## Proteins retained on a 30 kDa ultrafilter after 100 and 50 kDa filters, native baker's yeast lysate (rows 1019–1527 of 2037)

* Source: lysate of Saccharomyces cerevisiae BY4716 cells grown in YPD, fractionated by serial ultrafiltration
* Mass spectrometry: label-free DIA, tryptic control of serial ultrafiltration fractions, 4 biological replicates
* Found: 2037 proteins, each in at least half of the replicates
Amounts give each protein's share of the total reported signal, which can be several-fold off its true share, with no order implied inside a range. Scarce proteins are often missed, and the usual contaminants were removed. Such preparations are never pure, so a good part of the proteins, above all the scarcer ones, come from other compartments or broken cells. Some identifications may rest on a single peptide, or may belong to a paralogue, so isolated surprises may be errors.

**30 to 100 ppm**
gene name	description
AAH1	Adenine deaminase
ADE8	Phosphoribosylglycinamide formyltransferase
ADH3	Alcohol dehydrogenase 3, mitochondrial
AIM2	Protein AIM2
ALD4	Potassium-activated aldehyde dehydrogenase, mitochondrial
ALD6	Magnesium-activated aldehyde dehydrogenase, cytosolic
ANP1	Mannan polymerase II complex ANP1 subunit
ARA1	D-arabinose dehydrogenase [NAD(P)+] heavy chain
ARF1	ADP-ribosylation factor 1
ARG4	Argininosuccinate lyase
ARO3	Phospho-2-dehydro-3-deoxyheptonate aldolase, phenylalanine-inhibited
ASF1	Histone chaperone ASF1
ASG1	Activator of stress genes 1
ASK10	Activator of SKN7 protein 10
AST1	Protein AST1
ATG13	Autophagy-related protein 13
ATG26	Sterol 3-beta-glucosyltransferase
ATG38	PtdIns3K complex I subunit atg38
ATP11	Protein ATP11, mitochondrial
ATP19	ATP synthase subunit K, mitochondrial
ATP7	ATP synthase subunit d, mitochondrial
AZF1	Transcription factor AZF1
BDH1	(R,R)-butanediol dehydrogenase
BET1	Protein transport protein BET1
BFR2	Protein BFR2
BIK1	Nuclear fusion protein BIK1
BIR1	Chromosomal passenger complex protein BIR1
BNI1	Protein BNI1
BNI4	Protein BNI4
BOL2	BolA-like protein 2
BOL3	BolA-like protein 3
BOS1	Protein transport protein BOS1
BRX1	Ribosome biogenesis protein BRX1
CAB4	Phosphopantetheine adenylyltransferase
CCR4	CCR4-Not complex 3'-5'-exoribonuclease subunit Ccr4
CCT3	T-complex protein 1 subunit gamma
CCT7	T-complex protein 1 subunit eta
CDC26	Anaphase-promoting complex subunit CDC26
CDC73	Cell division control protein 73
CHS5	Chitin biosynthesis protein CHS5
CIC1	Proteasome-interacting protein CIC1
CMK1	Calcium/calmodulin-dependent protein kinase I
CNB1	Calcineurin subunit B
COA4	Cytochrome oxidase assembly factor 4
COA6	Cytochrome c oxidase assembly factor 6
COX14	Cytochrome c oxidase assembly protein COX14
COY1	Protein CASP
CPS1	Carboxypeptidase S
CRZ1	Transcriptional regulator CRZ1
CTI6	Histone deacetylase complex subunit CTI6
CUB1	Cu(2+) suppressing and bleomycin sensitive protein 1
CUE1	Coupling of ubiquitin conjugation to ER degradation protein 1
CWC21	Pre-mRNA-splicing factor CWC21
CYC1	Cytochrome c isoform 1
DAD4	DASH complex subunit DAD4
DAL81	Transcriptional activator protein DAL81
DAM1	DASH complex subunit DAM1
DBP2	ATP-dependent RNA helicase DBP2
DBP3	ATP-dependent RNA helicase DBP3
DBP6	ATP-dependent RNA helicase DBP6
DFR1	Dihydrofolate reductase
DJP1	DnaJ-like protein 1
DLS1	Protein DLS1
DNF1	Phospholipid-transporting ATPase DNF1
DPB4	DNA polymerase epsilon subunit D
DPH2	2-(3-amino-3-carboxypropyl)histidine synthase subunit 2
DSS4	Protein DSS4
DUN1	DNA damage response protein kinase DUN1
EAF6	Chromatin modification-related protein EAF6
ECM16	Probable ATP-dependent RNA helicase DHR1
EDC3	Enhancer of mRNA-decapping protein 3
ELC1	Elongin-C
ELP4	Elongator complex protein 4
ENP2	Ribosome biogenesis protein ENP2
ENT5	Epsin-5
ERG13	Hydroxymethylglutaryl-CoA synthase
ERG20	Farnesyl pyrophosphate synthase
ESC1	Silent chromatin protein ESC1
ESF2	Pre-rRNA-processing protein ESF2
EXP1	ER export of PMA1 protein 1
FAB1	1-phosphatidylinositol 3-phosphate 5-kinase FAB1
FAF1	Protein FAF1
FET3	Iron transport multicopper oxidase FET3
FHL1	Pre-rRNA-processing protein FHL1
FIT2	Facilitator of iron transport 2
FKH1	Fork head protein homolog 1
FUN30	ATP-dependent helicase FUN30
GAS1	1,3-beta-glucanosyltransferase GAS1
GAS5	1,3-beta-glucanosyltransferase GAS5
GBP2	Serine/arginine (SR)-type shuttling mRNA binding protein GBP2
GCD2	Translation initiation factor eIF2B subunit delta
GCV1	Aminomethyltransferase, mitochondrial
GET2	Golgi to ER traffic protein 2
GIN4	Serine/threonine-protein kinase GIN4
GND1	6-phosphogluconate dehydrogenase, decarboxylating 1
GUA1	GMP synthase [glutamine-hydrolyzing]
HAA1	Transcriptional activator HAA1
HAL5	Serine/threonine-protein kinase HAL5
HAP2	Transcriptional activator HAP2
HAS1	ATP-dependent RNA helicase HAS1
HEM12	Uroporphyrinogen decarboxylase
HEM13	Oxygen-dependent coproporphyrinogen-III oxidase
HIS7	Imidazole glycerol phosphate synthase hisHF
HLJ1	Protein HLJ1
HNT2	Bis(5'-adenosyl)-triphosphatase
HOM2	Aspartate-semialdehyde dehydrogenase
HOS3	Histone deacetylase HOS3
HOS4	Protein HOS4
HOT1	High-osmolarity-induced transcription protein 1
HRK1	Serine/threonine-protein kinase HRK1
HSE1	Class E vacuolar protein-sorting machinery protein HSE1
HSP42	Heat shock protein 42
HTS1	Histidine--tRNA ligase, mitochondrial
HTZ1	Histone H2A.Z
IAH1	Isoamyl acetate-hydrolyzing esterase
IGD1	Inhibitor of glycogen debranching 1
ILV2	Acetolactate synthase catalytic subunit, mitochondrial
IMD3	Inosine-5'-monophosphate dehydrogenase 3
INH1	F(1)-ATPase inhibitor IF(1), mitochondrial
INP52	Polyphosphatidylinositol phosphatase INP52
IST1	Vacuolar protein sorting-associated protein IST1
JAC1	J-type co-chaperone JAC1, mitochondrial
JIP5	WD repeat-containing protein JIP5
JJJ3	Diphthamide biosynthesis protein 4
KEL3	Kelch repeat-containing protein 3
KGD2	Dihydrolipoyllysine-residue succinyltransferase component of 2-oxoglutarate dehydrogenase complex, mitochondrial
KIN2	Serine/threonine-protein kinase KIN2
KRE33	RNA cytidine acetyltransferase
LEA1	U2 small nuclear ribonucleoprotein A'
LSC1	Succinate--CoA ligase [ADP-forming] subunit alpha, mitochondrial
LSM3	LSM complex subunit LSM3
LYS1	Saccharopine dehydrogenase [NAD(+), L-lysine-forming]
MAP2	Methionine aminopeptidase 2
MCM1	Pheromone receptor transcription factor
MCM3	DNA replication licensing factor MCM3
MCM4	DNA replication licensing factor MCM4
MDH3	Malate dehydrogenase, peroxisomal
MED11	Mediator of RNA polymerase II transcription subunit 11
MED4	Mediator of RNA polymerase II transcription subunit 4
MES1	Methionine--tRNA ligase, cytoplasmic
MET4	Transcriptional activator of sulfur metabolism MET4
MHT1	Homocysteine S-methyltransferase 1
MIX14	Mitochondrial intermembrane space cysteine motif-containing protein MIX14
MLP2	Protein MLP2
MMR1	Mitochondrial MYO2 receptor-related protein 1
MOT2	General negative regulator of transcription subunit 4
MPE1	Protein MPE1
MRC1	Mediator of replication checkpoint protein 1
MRD1	Multiple RNA-binding domain-containing protein 1
MRP21	Small ribosomal subunit protein bS21m
MSB1	Morphogenesis-related protein MSB1
MSH6	DNA mismatch repair protein MSH6
MSL5	Branchpoint-bridging protein
MSN4	Zinc finger protein MSN4
MSO1	Protein MSO1
NAB3	Nuclear polyadenylated RNA-binding protein 3
NAS6	Probable 26S proteasome regulatory subunit p28
NBL1	N-terminal-borealin-like protein
NGL2	RNA exonuclease NGL2
NHP10	Non-histone protein 10
NKP1	Inner kinetochore subunit NKP1
NMA1	Nicotinamide/nicotinic acid mononucleotide adenylyltransferase 1
NMD2	Nonsense-mediated mRNA decay protein 2
NOC2	Nucleolar complex protein 2
NOG1	Nucleolar GTP-binding protein 1
NOG2	Nucleolar GTP-binding protein 2
NOP15	Ribosome biogenesis protein 15
NOP7	Pescadillo homolog
NUP116	Nucleoporin NUP116/NSP116
NUP145	Nucleoporin NUP145
NUP42	Nucleoporin NUP42
NUS1	Dehydrodolichyl diphosphate synthase complex subunit NUS1
OSH2	Oxysterol-binding protein homolog 2
PAF1	RNA polymerase II-associated protein 1
PAM16	Mitochondrial import inner membrane translocase subunit TIM16
PAN5	2-dehydropantoate 2-reductase
PCL6	PHO85 cyclin-6
PCL8	PHO85 cyclin-8
PDR17	Phosphatidylinositol transfer protein PDR17
PEX14	Peroxisomal membrane protein PEX14
PHO23	Transcriptional regulatory protein PHO23
PHO84	Inorganic phosphate transporter PHO84
PHO88	SRP-independent targeting protein 3
PLB1	Lysophospholipase 1
PMT3	Dolichyl-phosphate-mannose--protein mannosyltransferase 3
POL12	DNA polymerase alpha subunit B
POL32	DNA polymerase delta subunit 3
PPH22	Serine/threonine-protein phosphatase PP2A-2 catalytic subunit
PPZ1	Serine/threonine-protein phosphatase PP-Z1
PRM4	Pheromone-regulated membrane protein 4
PRM5	Pheromone-regulated membrane protein 5
PRP43	Pre-mRNA-splicing factor ATP-dependent RNA helicase PRP43
PRY3	Cell wall protein PRY3
PST2	Protoplast secreted protein 2
PTC2	Protein phosphatase 2C homolog 2
PTI1	Protein PTI1
PUF4	Pumilio homology domain family member 4
PUF6	Pumilio homology domain family member 6
QCR6	Cytochrome b-c1 complex subunit 6, mitochondrial
QRI1	UDP-N-acetylglucosamine pyrophosphorylase
RAD5	DNA repair protein RAD5
RBA50	RNA polymerase II-associated protein RBA50
RCK2	Serine/threonine-protein kinase RCK2
RCO1	Transcriptional regulatory protein RCO1
REF2	RNA end formation protein 2
REP2	Partitioning protein REP2
RGA1	Rho-type GTPase-activating protein 1
RGC1	Regulator of the glycerol channel 1
RNQ1	[PIN+] prion protein RNQ1
RNR3	Ribonucleoside-diphosphate reductase large chain 2
ROT1	Protein ROT1
RPB8	DNA-directed RNA polymerases I, II, and III subunit RPABC3
RPC37	DNA-directed RNA polymerase III subunit RPC5
RPL14A	Large ribosomal subunit protein eL14A
RPL16B	Large ribosomal subunit protein uL13B
RPL18A/RPL18B	Large ribosomal subunit protein eL18A
RPL20A/RPL20B	Large ribosomal subunit protein eL20A
RPL22A	Large ribosomal subunit protein eL22A
RPL36B	Large ribosomal subunit protein eL36B
RPL42A/RPL42B	Large ribosomal subunit protein eL42A
RPN1	26S proteasome regulatory subunit RPN1
RPN11	Ubiquitin carboxyl-terminal hydrolase RPN11
RPN3	26S proteasome regulatory subunit RPN3
RPN9	26S proteasome regulatory subunit RPN9
RPS10A	Small ribosomal subunit protein eS10A
RPS11A/RPS11B	Small ribosomal subunit protein uS17A
RPS20	Small ribosomal subunit protein uS10
RPS25B/RPS25A	Small ribosomal subunit protein eS25B
RPS28B	Small ribosomal subunit protein eS28B
RPS29B	Small ribosomal subunit protein uS14B
RPS30A/RPS30B	Small ribosomal subunit protein eS30A
RPS9B	Small ribosomal subunit protein uS4B
RPT3	26S proteasome regulatory subunit 6B homolog
RQC2	Ribosome quality control complex subunit 2
RQT4	RQC trigger complex subunit RQT4
RRP17	Ribosomal RNA-processing protein 17
RRP3	ATP-dependent rRNA helicase RRP3
RRS1	Regulator of ribosome biosynthesis
RSC3	Chromatin structure-remodeling complex protein RSC3
RSC8	Chromatin structure-remodeling complex protein RSC8
RTF1	RNA polymerase-associated protein RTF1
RTG1	Retrograde regulation protein 1
RTG3	Retrograde regulation protein 3
RUD3	GRIP domain-containing protein RUD3
RVB1	RuvB-like protein 1
RVB2	RuvB-like protein 2
SAK1	SNF1-activating kinase 1
SAT4	Serine/threonine-protein kinase HAL4/SAT4
SCJ1	DnaJ-related protein SCJ1
SDA1	Protein SDA1
SDS3	Transcriptional regulatory protein SDS3
SEC12	Guanine nucleotide-exchange factor SEC12
SEC13	Protein transport protein SEC13
SEC18	Vesicular-fusion protein SEC18
SEC3	Exocyst complex component SEC3
SED5	Integral membrane protein SED5
SEN1	Helicase SEN1
SFH5	Phosphatidylinositol transfer protein SFH5
SFP1	Transcription factor SFP1
SGF73	SAGA complex subunit SGF73
SGT1	Protein SGT1
SHE10	Outer spore wall assembly protein SHE10
SHG1	COMPASS component SHG1
SIP1	SNF1 protein kinase subunit beta-1
SKI2	Antiviral helicase SKI2
SKN1	Beta-glucan synthesis-associated protein SKN1
SKT5	Chitin synthase regulator SKT5
SKY1	Serine/threonine-protein kinase SKY1
SLA2	Protein SLA2
SLN1	Osmosensing histidine protein kinase SLN1
SLT2	Mitogen-activated protein kinase SLT2/MPK1
SMB1	Small nuclear ribonucleoprotein-associated protein B
SME1	Small nuclear ribonucleoprotein E
SMI1	Cell wall assembly regulator SMI1
SNA4	Protein SNA4
SNC2	Synaptobrevin homolog 2
SNN1	Biogenesis of lysosome-related organelles complex 1 subunit SNN1
SNT1	Probable DNA-binding protein SNT1
SNU23	23 kDa U4/U6.U5 small nuclear ribonucleoprotein component
SNU66	66 kDa U4/U6.U5 small nuclear ribonucleoprotein component
SNU71	U1 small nuclear ribonucleoprotein component SNU71
SPO24	Sporulation protein 24
SPP2	Pre-mRNA-splicing factor SPP2
SPT15	TATA-box-binding protein
SPT2	Protein SPT2
SPT4	Transcription elongation factor SPT4
SPT7	SAGA complex subunit SPT7
SPT8	SAGA complex subunit SPT8
SRB4	Mediator of RNA polymerase II transcription subunit 17
SRX1	Sulfiredoxin
SSD1	Protein SSD1
SSE2	Heat shock protein homolog SSE2
SSF1/SSF2	Ribosome biogenesis protein SSF1
SSO1	Protein SSO1
STE12	Protein STE12
STF1	F(1)-ATPase inhibitor STF1, mitochondrial
SUB2	ATP-dependent RNA helicase SUB2
SUI2	Eukaryotic translation initiation factor 2 subunit alpha
SUS1	SAGA complex subunit SUS1
SVF1	Ceramide-binding protein SVF1
SWC5	SWR1-complex protein 5
SWI6	Regulatory protein SWI6
TAE1	Alpha N-terminal protein methyltransferase 1
TAP42	Type 2A phosphatase-associated protein 42
TCP1	T-complex protein 1 subunit alpha
TFB1	General transcription and DNA repair factor IIH subunit TFB1
TFB5	General transcription and DNA repair factor IIH subunit TFB5
TIM23	Mitochondrial import inner membrane translocase subunit TIM23
TIP41	Type 2A phosphatase activator TIP41
TMA16	Translation machinery-associated protein 16
TMA20	Translation machinery-associated protein 20
TMT1	Trans-aconitate 3-methyltransferase
TOF2	Topoisomerase 1-associated factor 2
TOM22	Mitochondrial import receptor subunit TOM22
TOM5	Mitochondrial import receptor subunit TOM5
TOM6	Mitochondrial import receptor subunit TOM6
TOP1	DNA topoisomerase 1
TRP5	Tryptophan synthase
TSR4	20S rRNA accumulation protein 4
TY2B-C	Transposon Ty2-C Gag-Pol polyprotein
UBA1	Ubiquitin-activating enzyme E1 1
UGA1	4-aminobutyrate aminotransferase
UIP4	ULP1-interacting protein 4
ULP2	Ubiquitin-like-specific protease 2
UPF3	Nonsense-mediated mRNA decay protein 3
URA4	Dihydroorotase
URA5	Orotate phosphoribosyltransferase 1
URE2	Transcriptional regulator URE2
UTP18	U3 small nucleolar RNA-associated protein 18
UTP25	U3 small nucleolar RNA-associated protein 25
UTR1	NAD(+) kinase
VAC14	Vacuole morphology and inheritance protein 14
VMS1	tRNA endonuclease VMS1
VPS24	Vacuolar protein-sorting-associated protein 24
VPS4	Vacuolar protein sorting-associated protein 4
VPS54	Vacuolar protein sorting-associated protein 54
VTS1	RNA-binding protein VTS1
WHI4	Protein WHI4
WHI5	G1-specific transcriptional repressor WHI5
WRS1	Tryptophan--tRNA ligase, cytoplasmic
XDJ1	DnaJ protein homolog XDJ1
YAE1	Protein YAE1
YAK1	Dual specificity protein kinase YAK1
YAP3	AP-1-like transcription factor YAP3
YBL028C	UPF0642 protein YBL028C
YBR053C	Uncharacterized protein YBR053C
YCH1	CDC25-like phosphatase YCH1
YDL085C-A	SERF-like protein YDL085C-A
YER134C	Putative magnesium-dependent phosphatase YER134C
YET3	Endoplasmic reticulum transmembrane protein 3
YHR127W	Uncharacterized protein YHR127W
YIL002W-A	Uncharacterized protein YIL002W-A
YJL049W	Uncharacterized protein YJL049W
YJR012C	Uncharacterized protein YJR012C
YJR096W	Uncharacterized oxidoreductase YJR096W
YJU2	Splicing factor YJU2
YKL069W	Free methionine-R-sulfoxide reductase
YLR126C	Putative glutamine amidotransferase YLR126C
YLR271W	Uncharacterized protein YLR271W
YLR460C	Uncharacterized protein YLR460C
YME1	Mitochondrial inner membrane i-AAA protease supercomplex subunit YME1
YML108W	Uncharacterized protein YML108W
YML131W	Uncharacterized membrane protein YML131W
YMR114C	Abasic site processing protein YMR114C
YMR178W	Uncharacterized protein YMR178W
YNG2	Chromatin modification-related protein YNG2
YOR304C-A	Uncharacterized protein YOR304C-A
YPL150W	Putative serine/threonine-protein kinase YPL150W
YPR127W	Putative pyridoxal reductase
YPR148C	Uncharacterized protein YPR148C
YTM1	Ribosome biogenesis protein YTM1
ZDS1	Protein ZDS1
ZDS2	Protein ZDS2

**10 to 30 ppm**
gene name	protein
AAT2	Aspartate aminotransferase, cytoplasmic
ABZ2	Aminodeoxychorismate lyase
ACK1	Activator of C kinase protein 1
ADE3	C-1-tetrahydrofolate synthase, cytoplasmic
ADF1	Antisense of depressing factor protein 1
AIR2	Protein AIR2
ALB1	Ribosome biogenesis protein ALB1
ALY2	Arrestin-related trafficking adapter 3
APT1	Adenine phosphoribosyltransferase 1
ARO7	Chorismate mutase
ATG20	Autophagy-related protein 20
BCD1	Box C/D snoRNA protein 1
BUD4	Bud site selection protein 4
BUD6	Bud site selection protein 6
CAF120	CCR4-NOT transcriptional complex subunit CAF120
CAP1	F-actin-capping protein subunit alpha
CAP2	F-actin-capping protein subunit beta
CCT8	T-complex protein 1 subunit theta
CDC16	Anaphase-promoting complex subunit CDC16
CDC28	Cyclin-dependent kinase 1
CDC34	Ubiquitin-conjugating enzyme E2-34 kDa
CPR7	Peptidyl-prolyl cis-trans isomerase CYP7
CTF8	Chromosome transmission fidelity protein 8
CYS3	Cystathionine gamma-lyase
DBP1	ATP-dependent RNA helicase DBP1
DCS1	m7GpppX diphosphatase
DGK1	CTP-dependent diacylglycerol kinase 1
DNF2	Phospholipid-transporting ATPase DNF2
DUO1	DASH complex subunit DUO1
DYS1	Deoxyhypusine synthase
ERV1	Mitochondrial FAD-linked sulfhydryl oxidase ERV1
FPK1	Flippase kinase 1
FSH2	Family of serine hydrolases 2
FYV7	rRNA-processing protein FYV7
GFA1	Glutamine--fructose-6-phosphate aminotransferase [isomerizing]
GRE3	NADPH-dependent aldose reductase GRE3
GSH2	Glutathione synthetase GSH2
GTB1	Glucosidase 2 subunit beta
HIS4	Histidine biosynthesis trifunctional protein
HIS5	Histidinol-phosphate aminotransferase
HSP78	Heat shock protein 78, mitochondrial
IDH1	Isocitrate dehydrogenase [NAD] subunit 1, mitochondrial
IDP1	Isocitrate dehydrogenase [NADP], mitochondrial
ILV6	Acetolactate synthase small subunit, mitochondrial
IMP2'	Sugar utilization regulatory protein IMP2
IMP4	U3 small nucleolar ribonucleoprotein protein IMP4
IOC2	ISWI one complex protein 2
IRC24	Benzil reductase ((S)-benzoin forming) IRC24
IRS4	Increased rDNA silencing protein 4
KAP123	Importin subunit beta-4
KIN4	Serine/threonine-protein kinase KIN4
LAM5	Membrane-anchored lipid-binding protein LAM5
LPD1	Dihydrolipoyl dehydrogenase, mitochondrial
LRE1	Laminarase-resistance protein LRE1
LSG1	Large subunit GTPase 1
LYS9	Saccharopine dehydrogenase [NADP(+), L-glutamate-forming]
MHF2	Inner kinetochore subunit MHF2
MPH1	ATP-dependent DNA helicase MPH1
MRPL13	Large ribosomal subunit protein mL50
MSG5	Tyrosine-protein phosphatase MSG5
MVD1	Diphosphomevalonate decarboxylase
NAF1	H/ACA ribonucleoprotein complex non-core subunit NAF1
NIP7	60S ribosome subunit biogenesis protein NIP7
NOC3	Nucleolar complex-associated protein 3
NOP14	Nucleolar complex protein 14
OKP1	Inner kinetochore subunit OKP1
OPY2	Protein OPY2
OTU2	OTU domain-containing protein 2
PBP2	PAB1-binding protein 2
PGD1	Mediator of RNA polymerase II transcription subunit 3
PGI1	Glucose-6-phosphate isomerase
PIM1	Lon protease homolog, mitochondrial
PKC1	Protein kinase C-like 1
PLP2	Phosducin-like protein 2
PRC1	Carboxypeptidase Y
PRE8	Proteasome subunit alpha type-2
PRP2	Pre-mRNA-splicing factor ATP-dependent RNA helicase-like protein PRP2
PRS5	Ribose-phosphate pyrophosphokinase 5
PST1	Cell wall mannoprotein PST1
PTP1	Tyrosine-protein phosphatase 1
PUP2	Proteasome subunit alpha type-5
RAD9	DNA repair protein RAD9
REI1	Cytoplasmic 60S subunit biogenesis factor REI1
RFC1	Replication factor C subunit 1
RIB5	Riboflavin synthase
RIF1	Telomere length regulator protein RIF1
RKI1	Ribose-5-phosphate isomerase
RPL25	Large ribosomal subunit protein uL23
RPL31A	Large ribosomal subunit protein eL31A
RPN8	26S proteasome regulatory subunit RPN8
RPS4A/RPS4B	Small ribosomal subunit protein eS4A
RRD1	Serine/threonine-protein phosphatase 2A activator 1
RRF1	Ribosome-recycling factor, mitochondrial
RTT103	Regulator of Ty1 transposition protein 103
RVS167	Reduced viability upon starvation protein 167
SCT1	Glycerol-3-phosphate O-acyltransferase 1
SER1	Phosphoserine aminotransferase
SIL1	Nucleotide exchange factor SIL1
SMC3	Structural maintenance of chromosomes protein 3
SPC105	Outer kinetochore KNL1 complex subunit SPC105
SPO12	Sporulation-specific protein 12
SPO14	Phospholipase D1
SRB6	Mediator of RNA polymerase II transcription subunit 22
SRM1	Guanine nucleotide exchange factor SRM1
SSK2	MAP kinase kinase kinase SSK2
SWD2	COMPASS component SWD2
TDH1	Glyceraldehyde-3-phosphate dehydrogenase 1
TFA1	Transcription initiation factor IIE subunit alpha
THR1	Homoserine kinase
TIF34	Eukaryotic translation initiation factor 3 subunit I
TIS11	mRNA decay factor CTH2
TOP2	DNA topoisomerase 2
TOR2	Serine/threonine-protein kinase TOR2
TOS7	Uncharacterized membrane protein TOS7
TPO3	Polyamine transporter 3
TRP3	Multifunctional tryptophan biosynthesis protein
TSR2	Pre-rRNA-processing protein TSR2
UBX4	UBX domain-containing protein 4
ULS1	ATP-dependent helicase ULS1
UTP23	rRNA-processing protein UTP23
VBA4	Vacuolar basic amino acid transporter 4
VHR1	Transcription factor VHR1
VIR1	Protein virilizer
VMA13	V-type proton ATPase subunit H
VPS72	Vacuolar protein sorting-associated protein 72
YAH1	Adrenodoxin homolog, mitochondrial
YBR056W	Uncharacterized glycosyl hydrolase YBR056W
YCK1	Casein kinase I homolog 1
YCK3	Casein kinase I homolog 3
YDR341C	Arginine--tRNA ligase, cytoplasmic
YEL043W	Uncharacterized protein YEL043W
YGR017W	Uncharacterized protein YGR017W
YGR126W	Uncharacterized protein YGR126W
YKL063C	Uncharacterized protein YKL063C
YMR226C	NADP-dependent 3-hydroxy acid dehydrogenase
YPR089W	Dilute domain-containing protein YPR089W